# Schizosaccharomyces pombe rar1 (Probable methionine--tRNA ligase, cytoplasmic)

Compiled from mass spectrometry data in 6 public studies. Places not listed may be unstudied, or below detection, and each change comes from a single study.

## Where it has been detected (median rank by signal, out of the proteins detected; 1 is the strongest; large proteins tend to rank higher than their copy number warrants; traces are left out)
• cultured cells — #220 of 1800 (4 studies, 170 to 350)

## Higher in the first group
• culture medium of Schizosaccharomyces pombe cells grown in defined synthetic medium for 12 h; phosphate starvation for 12 h vs phosphate-replete medium: 3-fold (n=3)

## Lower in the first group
• Schizosaccharomyces pombe whole-cell lysates; phosphate-free medium for 8 h vs before starvation: 1.6-fold
• Schizosaccharomyces pombe whole-cell lysates; phosphate-free medium for 12 h vs before starvation: 1.7-fold
• Schizosaccharomyces pombe whole-cell lysates; phosphate-free medium for 24 h vs before starvation: 2.2-fold